Saccharomyces cerevisiae RPA43, DNA-directed RNA polymerase I subunit RPA43

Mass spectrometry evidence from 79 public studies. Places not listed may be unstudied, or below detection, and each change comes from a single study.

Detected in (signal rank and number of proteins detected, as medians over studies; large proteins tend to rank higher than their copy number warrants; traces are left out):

cultured cells	rank 1000 of 3300 (68 studies, middle half 770 to 1400)

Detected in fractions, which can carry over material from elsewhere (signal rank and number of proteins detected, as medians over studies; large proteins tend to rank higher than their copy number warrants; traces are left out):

cultured cells, 78,000 g pellet	rank 310 of 2800 (1 study)
cultured cells, 24,000 g pellet	rank 350 of 3400 (1 study)
cultured cells, 12,000 g pellet	rank 440 of 3600 (1 study)
cultured cells, pellet fraction (high molecular weight complexes)	rank 230 of 830 (1 study)
cultured cells, chromatin	rank 590 of 4300 (2 studies, 440 to 750)
cultured cells, soluble fraction	rank 540 of 2700 (1 study)
cultured cells, 6,000 g pellet	rank 730 of 4000 (1 study)
cultured cells, nucleus	rank 680 of 3400 (2 studies, 680 to 690)
cultured cells, mitochondria	rank 740 of 3000 (1 study)
cultured cells, insoluble fraction	rank 820 of 3000 (2 studies, 780 to 860)
cultured cells, crude membranes	rank 880 of 3500 (1 study)
cultured cells, cytosol	rank 780 of 2600 (1 study)

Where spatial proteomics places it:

nucleus	yeast cells

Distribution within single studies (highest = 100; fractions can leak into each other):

fractions of cultured cells: crude membranes 100, whole 97, ER membranes, Rtn1 immunoisolation 40, carbonate-washed membranes 11
fractions of cultured cells: 100 kDa filter retentate 100, 30 kDa filter retentate 44, 50 kDa filter retentate 33
fractions of cultured cells: 78,000 g pellet 100, 24,000 g pellet 98, 12,000 g pellet 83, 6,000 g pellet 63, down to 3,000 g pellet 27

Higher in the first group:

2 h recovery vs YPE growth, wild type — Saccharomyces cerevisiae cells — 1.6x (n=3)

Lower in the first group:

tunicamycin (4 h) vs untreated — wild-type Saccharomyces cerevisiae cells grown in SCD medium — 2.9x (n=4)
tunicamycin (4 h) vs untreated, in rpn4 deletion cells — wild-type Saccharomyces cerevisiae cells grown in SCD medium — 1.7x (n=4)
ups1Δ vs wild type — Saccharomyces cerevisiae cells grown in synthetic complete glucose medium — 1.5x (n=4)
Zeocin vs untreated, in wild-type cells — chromatin fraction of alpha-factor G1-arrested Saccharomyces cerevisiae cells — 2.5x (n=3)
37 °C for 60 min vs 25 °C, Hsf1-depleted Msn2/4-deleted cells — Saccharomyces cerevisiae cells — 1.8x (n=3)
2 ug/ml tunicamycin (3 h) vs untreated — whole-cell homogenate of Saccharomyces cerevisiae (strain SSY122) cells grown in SCD medium — 1.8x (n=3)

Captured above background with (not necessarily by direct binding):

Dhh1-TAP pull-down vs total extract — TAP-tag purifications from Saccharomyces cerevisiae cells vs total protein extract of Saccharomyces cerevisiae cells — 3.5x (n=3)

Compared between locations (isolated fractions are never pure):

pellet vs supernatant fraction, unstressed — high-speed sedimentation fractions of cross-linked lysate of Saccharomyces cerevisiae cells expressing Myc-tagged Tpk3 — 12x higher (n=3)
Elo3-isolated ER membranes vs whole cell lysate — Saccharomyces cerevisiae cells expressing Elo3 bait grown in SCD complete medium — 4.1x lower (n=3)
Rtn1-isolated ER membranes vs whole cell lysate — Saccharomyces cerevisiae cells expressing Rtn1 bait grown in SCD complete medium — 3.7x lower (n=3)

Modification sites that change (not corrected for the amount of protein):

S265 phosphorylation (P46669): starvation vs exponential growth — Saccharomyces cerevisiae BY4741 cells — 5.2x lower (n=2)
S285 phosphorylation (P46669): heat shock vs exponential growth, both untreated — Saccharomyces cerevisiae cells grown in SD medium — quantified only in heat shock untreated (n=3)
S285 phosphorylation (P46669): starvation vs exponential growth — Saccharomyces cerevisiae BY4741 cells — 2.8x lower (n=2)
T25 phosphorylation (P46669): rapamycin for 1 h vs untreated, in npr1 deletion cells — Saccharomyces cerevisiae cells grown in synthetic dextrose complete medium — 1.7x lower (n=3)